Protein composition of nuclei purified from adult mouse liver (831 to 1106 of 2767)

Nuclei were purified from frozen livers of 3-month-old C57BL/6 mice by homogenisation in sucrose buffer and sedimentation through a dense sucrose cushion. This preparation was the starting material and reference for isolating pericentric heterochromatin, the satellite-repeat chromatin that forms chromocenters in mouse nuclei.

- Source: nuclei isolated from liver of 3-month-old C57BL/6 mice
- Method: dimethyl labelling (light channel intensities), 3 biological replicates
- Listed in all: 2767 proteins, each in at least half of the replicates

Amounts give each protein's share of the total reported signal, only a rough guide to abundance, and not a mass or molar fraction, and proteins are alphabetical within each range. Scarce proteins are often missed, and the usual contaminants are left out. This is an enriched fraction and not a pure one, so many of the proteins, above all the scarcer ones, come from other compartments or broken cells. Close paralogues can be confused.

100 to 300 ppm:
3-ketoacyl-CoA thiolase B, peroxisomal (Acaa1b): annotated in: peroxisome; Acetyl-Coenzyme A acetyltransferase 3 (Acat3); Acyl-coenzyme A synthetase ACSM1, mitochondrial (Acsm1): annotated in: mitochondrion; Beta-centractin (Actr1b): annotated in: cytoplasm and cytoskeleton; Activity-dependent neuroprotector homeobox protein (Adnp): annotated in: nucleus and chromosome; T-complex protein 1 subunit eta (Cct7): annotated in: cytoplasm; Coatomer subunit gamma-1 (Copg1): annotated in: cytoplasm and cytosol; D-dopachrome decarboxylase (Ddt): annotated in: cytoplasm; Dystrophin (Dmd): annotated in: cell membrane and sarcolemma; DnaJ homolog subfamily B member 1 (Dnajb1): annotated in: cytoplasm and nucleus; Eukaryotic translation initiation factor 3 subunit E (Eif3e): annotated in: cytoplasm and nucleus; Electron transfer flavoprotein-ubiquinone oxidoreductase, mitochondrial (Etfdh): annotated in: mitochondrion; Ethanolamine-phosphate phospho-lyase (Etnppl): annotated in: mitochondrion; Ferritin light chain 1 (Ftl1): annotated in: cytoplasm and cytoplasmic vesicle; G patch domain-containing protein 8 (Gpatch8); High mobility group protein B1 (Hmgb1): annotated in: nucleus and cytoplasm; 17-beta-hydroxysteroid dehydrogenase 13 (Hsd17b13): annotated in: lipid droplet and endoplasmic reticulum; Importin subunit alpha-5 (Kpna1): annotated in: cytoplasm and nucleus; Myeloid leukemia factor 2 (Mlf2): annotated in: cytoplasm and nucleus; Myosin light polypeptide 6 (Myl6).
Neurofilament medium polypeptide (Nefm): annotated in: cytoplasm and cytoskeleton; Prenylcysteine oxidase 1 (Pcyox1): annotated in: lysosome; Peptidylprolyl isomerase domain and WD repeat-containing protein 1 (Ppwd1): annotated in: nucleus; Proteasome subunit alpha type-5 (Psma5): annotated in: cytoplasm and nucleus; Proteasome subunit beta type-3 (Psmb3): annotated in: cytoplasm and nucleus; Proteasome subunit beta type-7 (Psmb7): annotated in: cytoplasm and nucleus; 26S proteasome non-ATPase regulatory subunit 1 (Psmd1); 26S proteasome non-ATPase regulatory subunit 12 (Psmd12); SWI/SNF-related matrix-associated actin-dependent regulator of chromatin subfamily A member 5 (Smarca5): annotated in: nucleus and chromosome; Hsc70-interacting protein (St13): annotated in: cytoplasm; Transcription initiation factor TFIID subunit 5 (Taf5): annotated in: nucleus; Mitochondrial import inner membrane translocase subunit Tim13 (Timm13): annotated in: mitochondrion; Methyltransferase like 7A1 (Tmt1a); Thioredoxin domain-containing protein 5 (Txndc5): annotated in: endoplasmic reticulum.

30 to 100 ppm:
Alpha-aminoadipic semialdehyde synthase, mitochondrial (Aass): annotated in: mitochondrion; ATP-binding cassette sub-family F member 1 (Abcf1): annotated in: cytoplasm and nucleus; Putative protein-lysine deacylase ABHD14B (Abhd14b): annotated in: cytoplasm and nucleus; Cytoplasmic aconitate hydratase (Aco1): annotated in: cytoplasm and cytosol; Actin-related protein 5 (Actr5): annotated in: nucleus; Double-stranded RNA-specific editase 1 (Adarb1): annotated in: nucleus and nucleolus; Alcohol dehydrogenase class-3 (Adh5): annotated in: cytoplasm; Adenosine kinase (Adk): annotated in: nucleus and cytoplasm; ATPase family gene 2 protein homolog A (Afg2a): annotated in: cytoplasm and mitochondrion; Alanine--glyoxylate aminotransferase (Agxt): annotated in: peroxisome and mitochondrion; GTP:AMP phosphotransferase AK3, mitochondrial (Ak3): annotated in: mitochondrion; Aldo-keto reductase family 1 member A1 (Akr1a1): annotated in: cytoplasm and cytosol; 3-alpha-hydroxysteroid dehydrogenase type 1 (Akr1c14); Aldehyde dehydrogenase X, mitochondrial (Aldh1b1): annotated in: mitochondrion.
Adipocyte plasma membrane-associated protein (Apmap): annotated in: membrane; Coatomer subunit delta (Arcn1): annotated in: cytoplasm and Golgi; Set1/Ash2 histone methyltransferase complex subunit ASH2 (Ash2l): annotated in: nucleus; ATPase family, AAA domain containing 2B (Atad2b); ATP synthase F(1) complex subunit delta, mitochondrial (Atp5f1d): annotated in: mitochondrion; ATP synthase peripheral stalk subunit b, mitochondrial (Atp5pb): annotated in: mitochondrion; BAG family molecular chaperone regulator 3 (Bag3): annotated in: nucleus and cytoplasm; B-cell receptor-associated protein 31 (Bcap31): annotated in: endoplasmic reticulum; BMS1 homolog, ribosome assembly protein (Yeast) (Bms1); Serine hydrolase BPHL (Bphl): annotated in: mitochondrion; Protein BUD31 homolog (Bud31): annotated in: nucleus; eIF5-mimic protein 2 (Bzw1); Splicing factor Cactin (Cactin): annotated in: nucleus and cytoplasm; Coiled-coil domain-containing protein 12 (Ccdc12).
T-complex protein 1 subunit beta (Cct2): annotated in: cytoplasm; T-complex protein 1 subunit gamma (Cct3): annotated in: cytoplasm; T-complex protein 1 subunit delta (Cct4): annotated in: cytoplasm and melanosome; T-complex protein 1 subunit epsilon (Cct5): annotated in: cytoplasm and cytoskeleton; T-complex protein 1 subunit theta (Cct8): annotated in: cytoplasm and cytoskeleton; Carboxylesterase 3B (Ces3b): annotated in: endoplasmic reticulum; CDGSH iron-sulfur domain-containing protein 1 (Cisd1): annotated in: mitochondrion; Circadian locomoter output cycles protein kaput (Clock): annotated in: nucleus and cytoplasm; Coatomer subunit beta (Copb1): annotated in: cytoplasm and Golgi; Coatomer subunit beta' (Copb2): annotated in: cytoplasm and cytosol; Cytochrome c oxidase subunit 6C (Cox6c): annotated in: mitochondrion; Cytochrome c oxidase subunit 7A2, mitochondrial (Cox7a2): annotated in: mitochondrion; Cleavage and polyadenylation specificity factor subunit 4 (Cpsf4): annotated in: nucleus; Carnitine O-palmitoyltransferase 2, mitochondrial (Cpt2): annotated in: mitochondrion.
Cyclic AMP-responsive element-binding protein 1 (Creb1): annotated in: nucleus; Cold shock domain-containing protein E1 (Csde1): annotated in: cytoplasm and stress granule; Cleavage stimulation factor subunit 2 tau variant (Cstf2t): annotated in: nucleus; Transcriptional repressor CTCF (Ctcf): annotated in: nucleus and nucleoplasm; Cathepsin B (Ctsb): annotated in: lysosome and melanosome; Cathepsin D (Ctsd): annotated in: lysosome and melanosome; Spliceosome-associated protein CWC27 homolog (Cwc27): annotated in: nucleus; Cytochrome P450 2C44 (Cyp2c23): annotated in: endoplasmic reticulum and microsome membrane; Cytochrome P450 2C70 (Cyp2c70): annotated in: endoplasmic reticulum and microsome membrane; Cytochrome P450 2D9 (Cyp2d9): annotated in: endoplasmic reticulum and microsome membrane; Cytochrome P450 4A12A (Cyp4a12a): annotated in: endoplasmic reticulum and microsome membrane; Protein DDI1 homolog 2 (Ddi2): annotated in: cytoplasm and cytosol; ATP-dependent RNA helicase DDX3Y (Ddx3y): annotated in: cytoplasm and nucleus; ATP-dependent RNA helicase DDX50 (Ddx50): annotated in: nucleus and nucleolus.
Dehydrogenase/reductase SDR family member 4 (Dhrs4): annotated in: peroxisome; DEAH (Asp-Glu-Ala-His) box polypeptide 37 (Dhx37); Death-inducer obliterator 1 (Dido1): annotated in: cytoplasm and nucleus; Dihydrolipoyllysine-residue acetyltransferase component of pyruvate dehydrogenase complex, mitochondrial (Dlat): annotated in: mitochondrion; Dihydrolipoyllysine-residue succinyltransferase component of 2-oxoglutarate dehydrogenase complex, mitochondrial (Dlst): annotated in: mitochondrion and nucleus; Deoxynucleotidyltransferase terminal-interacting protein 2 (Dnttip2): annotated in: nucleus and nucleolus; Protein dpy-30 homolog (Dpy30): annotated in: nucleus and Golgi; Elongation factor 1-beta (Eef1b); Histone-lysine N-methyltransferase EHMT2 (Ehmt2): annotated in: nucleus and chromosome; Eukaryotic translation initiation factor 1 (Eif1): annotated in: cytoplasm; Eukaryotic translation initiation factor 3 subunit C (Eif3c): annotated in: cytoplasm; Eukaryotic translation initiation factor 3 subunit H (Eif3h): annotated in: cytoplasm; Eukaryotic translation initiation factor 3 subunit L (Eif3l): annotated in: cytoplasm; Eukaryotic initiation factor 4A-II (Eif4a2).
Eukaryotic translation initiation factor 4B (Eif4b); Eukaryotic translation initiation factor 4 gamma 1 (Eif4g1): annotated in: cytoplasm and nucleus; Eukaryotic translation initiation factor 5 (Eif5): annotated in: cytoplasm; Eukaryotic translation initiation factor 5B (Eif5b): annotated in: cytoplasm; Elongin-B (Elob): annotated in: nucleus; Elongin-C (Eloc): annotated in: nucleus; Ectonucleoside triphosphate diphosphohydrolase 5 (Entpd5): annotated in: endoplasmic reticulum and secreted; ESF1 homolog (Esf1): annotated in: nucleus and nucleolus; Exosome complex component RRP4 (Exosc2): annotated in: cytoplasm and nucleus; Exosome complex component RRP41 (Exosc4): annotated in: cytoplasm and nucleus; Exosome complex exonuclease RRP42 (Exosc7): annotated in: nucleus and nucleolus; Exosome complex component RRP45 (Exosc9): annotated in: cytoplasm and nucleus; Fibrinogen alpha chain (Fga): annotated in: secreted; Fibrinogen gamma chain (Fgg): annotated in: secreted.
Peptidyl-prolyl cis-trans isomerase FKBP3 (Fkbp3): annotated in: nucleus; Flavin-containing monooxygenase 3 (Fmo3): annotated in: microsome membrane and endoplasmic reticulum; Fibromodulin (Fmod): annotated in: secreted and extracellular space; Fibronectin (Fn1): annotated in: secreted and extracellular space; Far upstream element-binding protein 1 (Fubp1): annotated in: nucleus; Ras GTPase-activating protein-binding protein 1 (G3bp1): annotated in: cytoplasm and cytosol; Ras GTPase-activating protein-binding protein 2 (G3bp2): annotated in: cytoplasm and stress granule; GA-binding protein alpha chain (Gabpa): annotated in: nucleus; Glycine N-acyltransferase-like protein (Gm4952): annotated in: mitochondrion; Guanine nucleotide-binding protein-like 3-like protein (Gnl3l): annotated in: nucleus and nucleolus; G patch domain-containing protein 1 (Gpatch1); G patch domain-containing protein 2-like (Gpatch2l); Glutamate-rich WD repeat-containing protein 1 (Grwd1): annotated in: nucleus and nucleolus; Glutathione S-transferase kappa 1 (Gstk1): annotated in: mitochondrion.
Histidine ammonia-lyase (Hal); Hepatoma-derived growth factor (Hdgf): annotated in: nucleus and cytoplasm; Hepatoma-derived growth factor-related protein 2 (Hdgfl2): annotated in: cytoplasm and nucleus; E3 ubiquitin-protein ligase HECW1 (Hecw1): annotated in: cytoplasm; Homogentisate 1,2-dioxygenase (Hgd); 3-hydroxyisobutyrate dehydrogenase, mitochondrial (Hibadh): annotated in: mitochondrion; Hydroxymethylglutaryl-CoA lyase, mitochondrial (Hmgcl): annotated in: mitochondrion and peroxisome; Non-histone chromosomal protein HMG-14 (Hmgn1): annotated in: nucleus and cytoplasm; Hepatocyte nuclear factor 1-alpha (Hnf1a): annotated in: nucleus; 4-hydroxy-2-oxoglutarate aldolase, mitochondrial (Hoga1): annotated in: mitochondrion; Heterochromatin protein 1-binding protein 3 (Hp1bp3): annotated in: nucleus and chromosome; Heat shock-related 70 kDa protein 2 (Hspa2): annotated in: cytoplasm and cytoskeleton; Heat shock protein beta-1 (Hspb1): annotated in: cytoplasm and nucleus; Integrin-linked kinase-associated serine/threonine phosphatase 2C (Ilkap): annotated in: cytoplasm.
Indolethylamine N-methyltransferase (Inmt): annotated in: cytoplasm; Integrator complex subunit 2 (Ints2): annotated in: nucleus and cytoplasm; Integrator complex subunit 5 (Ints5): annotated in: nucleus and cytoplasm; Protein KRI1 homolog (Kri1); La-related protein 7 (Larp7): annotated in: nucleus and nucleoplasm; Ribosomal biogenesis protein LAS1L (Las1l): annotated in: nucleus and nucleolus; Delta(14)-sterol reductase LBR (Lbr): annotated in: nucleus and cytoplasm; LLGL scribble cell polarity complex component 2 (Llgl2): annotated in: cytoplasm; Protein ERGIC-53 (Lman1): annotated in: endoplasmic reticulum and Golgi; Leucine-rich PPR motif-containing protein, mitochondrial (Lrpprc): annotated in: mitochondrion and nucleus; Methylcrotonoyl-CoA carboxylase beta chain, mitochondrial (Mccc2): annotated in: mitochondrion; Germinal-center associated nuclear protein (Mcm3ap): annotated in: cytoplasm and nucleus; Midasin (Mdn1); Methyl-CpG-binding protein 2 (Mecp2): annotated in: nucleus.
Mediator of RNA polymerase II transcription subunit 1 (Med1): annotated in: nucleus; Mediator of RNA polymerase II transcription subunit 23 (Med23): annotated in: nucleus; Max-like protein X (Mlx): annotated in: cytoplasm and nucleus; Carbohydrate-responsive element-binding protein (Mlxipl): annotated in: nucleus; Malonyl-CoA decarboxylase, mitochondrial (Mlycd): annotated in: cytoplasm and mitochondrion; CDK-activating kinase assembly factor MAT1 (Mnat1): annotated in: nucleus; Cytochrome c oxidase subunit 2 (Mtco2): annotated in: mitochondrion; Major urinary protein 18 (Mup18/Mup1/Mup6/…): annotated in: secreted; Major urinary protein 20 (Mup20): annotated in: secreted; Major vault protein (Mvp): annotated in: cytoplasm and nucleus; NEDD4-binding protein 2-like 2 (N4bp2l2); NGFI-A-binding protein 1 (Nab1): annotated in: nucleus; Nascent polypeptide-associated complex subunit alpha (Naca): annotated in: cytoplasm and nucleus; NADH-ubiquinone oxidoreductase 75 kDa subunit, mitochondrial (Ndufs1): annotated in: mitochondrion.
Nuclear factor 1 A-type (Nfia): annotated in: nucleus; Nuclear transcription factor Y subunit gamma (Nfyc): annotated in: nucleus; Neuroguidin (Ngdn): annotated in: nucleus and nucleolus; Nucleolar protein 6 (Nol6): annotated in: nucleus and nucleolus; Nucleolar protein 8 (Nol8): annotated in: nucleus and nucleolus; Nucleolar protein 16 (Nop16): annotated in: nucleus and nucleolus; Nuclear respiratory factor 1 (Nrf1): annotated in: nucleus; Nucleoporin NUP42 (Nup42): annotated in: nucleus and nuclear pore complex; Phenylalanine-4-hydroxylase (Pah); Poly(A)-specific ribonuclease PARN (Parn): annotated in: nucleus and cytoplasm; Poly [ADP-ribose] polymerase 1 (Parp1): annotated in: chromosome and nucleus; Poly(rC)-binding protein 3 (Pcbp3): annotated in: cytoplasm; Pre-mRNA cleavage complex 2 protein Pcf11 (Pcf11): annotated in: nucleus; PCI domain-containing protein 2 (Pcid2): annotated in: cytoplasm and nucleus.
PEST proteolytic signal-containing nuclear protein (Pcnp): annotated in: nucleus; Protein RRP5 homolog (Pdcd11): annotated in: nucleus and nucleolus; Pyruvate dehydrogenase E1 component subunit beta, mitochondrial (Pdhb): annotated in: mitochondrion; Proline-, glutamic acid- and leucine-rich protein 1 (Pelp1): annotated in: nucleus and nucleolus; Peroxisomal targeting signal 1 receptor (Pex5): annotated in: cytoplasm and cytosol; Phosphoglucomutase-1 (Pgm1): annotated in: cytoplasm; Prohibitin 1 (Phb1): annotated in: mitochondrion and nucleus; PHD finger protein 3 (Phf3); Pyruvate kinase PKLR (Pklr); Phospholipase B-like 1 (Plbd1): annotated in: lysosome; Serum paraoxonase/lactonase 3 (Pon3): annotated in: secreted and extracellular space; Peptidyl-prolyl cis-trans isomerase-like 3 (Ppil3); Peptidyl-prolyl cis-trans isomerase-like 4 (Ppil4): annotated in: nucleus; Protein regulator of cytokinesis 1 (Prc1): annotated in: nucleus and cytoplasm.
Thioredoxin-dependent peroxide reductase, mitochondrial (Prdx3): annotated in: mitochondrion and cytoplasm; Peroxiredoxin-5, mitochondrial (Prdx5): annotated in: mitochondrion and cytoplasm; Glucosidase 2 subunit beta (Prkcsh): annotated in: endoplasmic reticulum; Pre-mRNA-processing factor 40 homolog B (Prpf40b): annotated in: nucleus; Proteasome subunit beta type-2 (Psmb2): annotated in: cytoplasm and nucleus; Proteasome subunit beta type-4 (Psmb4): annotated in: cytoplasm and nucleus; Proteasome subunit beta type-5 (Psmb5): annotated in: cytoplasm and nucleus; Proteasome subunit beta type-6 (Psmb6): annotated in: cytoplasm and nucleus; 26S proteasome non-ATPase regulatory subunit 3 (Psmd3); 26S proteasome non-ATPase regulatory subunit 6 (Psmd6); Dihydropteridine reductase (Qdpr); Retinoblastoma-binding protein 5 (Rbbp5): annotated in: nucleus; RNA-binding protein 27 (Rbm27): annotated in: cytoplasm and nucleus; RNA-binding protein 45 (Rbm45): annotated in: cytoplasm and nucleus.
Radixin (Rdx): annotated in: cell membrane and cytoplasm; Replication factor C subunit 4 (Rfc4): annotated in: nucleus; E3 ubiquitin-protein ligase RING2 (Rnf2): annotated in: nucleus and cytoplasm; Small ribosomal subunit protein uS14 (Rps29): annotated in: cytoplasm and cytosol; U3 small nucleolar RNA-interacting protein 2 (Rrp9): annotated in: nucleus and nucleolus; Serine/Arginine-related protein 53 (Rsrc1): annotated in: nucleus and cytoplasm; Arginine/serine-rich protein 1 (Rsrp1): annotated in: nucleus; Succinate dehydrogenase [ubiquinone] iron-sulfur subunit, mitochondrial (Sdhb): annotated in: mitochondrion; L-serine dehydratase/L-threonine deaminase (Sds): annotated in: cytoplasm; Serine protease inhibitor A3K (Serpina3k): annotated in: secreted; Histone-lysine N-methyltransferase SETD2 (Setd2): annotated in: nucleus and chromosome; Splicing factor, suppressor of white-apricot homolog (Sfswap): annotated in: nucleus; Serine hydroxymethyltransferase, cytosolic (Shmt1): annotated in: cytoplasm; S-phase kinase-associated protein 1 (Skp1).
Electrogenic aspartate/glutamate antiporter SLC25A13, mitochondrial (Slc25a13): annotated in: mitochondrion; Solute carrier family 4 (anion exchanger), member 1, adaptor protein (Slc4a1ap); SWI/SNF-related matrix-associated actin-dependent regulator of chromatin subfamily A member 2 (Smarca2): annotated in: nucleus; SWI/SNF-related matrix-associated actin-dependent regulator of chromatin subfamily B member 1 (Smarcb1): annotated in: nucleus; SWI/SNF-related matrix-associated actin-dependent regulator of chromatin subfamily D member 2 (Smarcd2): annotated in: nucleus; Structural maintenance of chromosomes protein 1B (Smc1b): annotated in: nucleus and chromosome; Survival of motor neuron-related-splicing factor 30 (Smndc1): annotated in: nucleus and cajal body; U4/U6.U5 small nuclear ribonucleoprotein 27 kDa protein (Snrnp27): annotated in: nucleus; Superoxide dismutase [Cu-Zn] (Sod1): annotated in: cytoplasm and nucleus; Superoxide dismutase [Mn], mitochondrial (Sod2): annotated in: mitochondrion; Spindlin-1 (Spin1): annotated in: nucleus and cytoplasm; Signal recognition particle subunit SRP72 (Srp72); Translocon-associated protein subunit alpha (Ssr1); Signal transducer and activator of transcription 5B (Stat5b): annotated in: cytoplasm and nucleus.
Serine-threonine kinase receptor-associated protein (Strap): annotated in: cytoplasm and nucleus; SURP and G-patch domain-containing protein 1 (Sugp1): annotated in: nucleus; Sulfite oxidase, mitochondrial (Suox): annotated in: mitochondrion; Transcription initiation factor TFIID subunit 6 (Taf6): annotated in: nucleus; Transaldolase (Taldo1): annotated in: nucleus and cytoplasm; Protein TASOR (Tasor): annotated in: nucleus and chromosome; Transducin beta-like protein 3 (Tbl3): annotated in: nucleus and nucleolus; Transmembrane protein 205 (Tmem205): annotated in: membrane; Transportin-3 (Tnpo3): annotated in: nucleus and cytoplasm; Triosephosphate isomerase (Tpi1): annotated in: cytoplasm; E3 ubiquitin-protein ligase TRIP12 (Trip12): annotated in: nucleus and nucleoplasm; Telomerase RNA component interacting RNase (Trir); Tubulin beta-2A chain (Tubb2a): annotated in: cytoplasm and cytoskeleton; Elongation factor Tu, mitochondrial (Tufm): annotated in: mitochondrion.
Ubiquitin-like protein 5 (Ubl5): annotated in: cytoplasm and nucleus; E3 UFM1-protein ligase 1 (Ufl1): annotated in: endoplasmic reticulum and cytoplasm; UDP-glucose:glycoprotein glucosyltransferase 1 (Uggt1): annotated in: endoplasmic reticulum; UTP--glucose-1-phosphate uridylyltransferase (Ugp2): annotated in: cytoplasm; UDP-glucuronosyltransferase 1-2 (Ugt1a2): annotated in: microsome and endoplasmic reticulum; Regulator of nonsense transcripts 1 (Upf1): annotated in: cytoplasm and p-body; Upstream stimulatory factor 2 (Usf2): annotated in: nucleus; U3 small nucleolar RNA-associated protein 14 homolog A (Utp14a): annotated in: nucleus and nucleolus; U3 small nucleolar RNA-associated protein 15 homolog (Utp15): annotated in: nucleus and nucleolus; Protein virilizer homolog (Virma): annotated in: nucleus and nucleoplasm; Vacuolar protein sorting-associated protein 35 (Vps35): annotated in: cytoplasm and membrane; Wings apart-like protein homolog (Wapl): annotated in: nucleus and chromosome; Pre-mRNA-splicing regulator WTAP (Wtap): annotated in: nucleus and nucleoplasm; Zinc finger CCHC domain-containing protein 8 (Zcchc8): annotated in: nucleus and nucleoplasm.
Zinc fingers and homeoboxes protein 2 (Zhx2): annotated in: nucleus; Zinc fingers and homeoboxes protein 3 (Zhx3): annotated in: nucleus; Zinc finger, MYND-type containing 8 (Zmynd8); Zinc finger protein 281 (Znf281): annotated in: nucleus.